# PP_0319 – Cell division protein ZapA in Pseudomonas putida [Q88R15]

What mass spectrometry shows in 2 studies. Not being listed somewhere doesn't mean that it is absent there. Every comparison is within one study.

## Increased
- Pseudomonas putida KT2440 cells | 0.5 uM PQQ vs DMSO, start-phase culture | 1.8x (n=4)
- Pseudomonas putida KT2440 cells | 50 uM PQQ vs DMSO, start-phase culture | 1.8x (n=4)

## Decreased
- Pseudomonas putida KT2440 engineered strain 2595 | 24 h vs 8 h in deepwell plates | quantified only in deepwell 8 h (n=3)
- Pseudomonas putida KT2440 engineered strain 2595 | 48 h vs 8 h in tubes | quantified only in tube 8 h (n=3)